== Canis lupus Ubiquitin associated protein 2 like (UBAP2L) [E2RRJ3] ==

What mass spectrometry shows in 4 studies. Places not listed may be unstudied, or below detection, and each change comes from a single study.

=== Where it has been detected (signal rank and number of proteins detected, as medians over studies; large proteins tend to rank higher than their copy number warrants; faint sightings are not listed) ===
• endothelial colony-forming cells | no. 1000 of 7200 (1 study)
• SI-6 cells (Canis lupus familiaris with Influenza A virus) | no. 830 of 1300 (1 study)
• MDCK cells (Canis lupus familiaris with Influenza A virus) | no. 860 of 1300 (1 study)

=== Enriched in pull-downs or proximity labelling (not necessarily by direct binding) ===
• streptavidin pull-downs from canine MDCK cells stably expressing OSBP-TurboID-HA vs streptavidin pull-downs from wild-type canine MDCK cells without TurboID; OSBP-TurboID vs wild-type cells without TurboID: 2.5x (n=3)
• streptavidin pull-downs of APEX2 proximity-labelled proteins from MDCK-II cells; Pals1-APEX2-EGFP with H2O2 (0 min) vs no-peroxide control: 95x (n=3)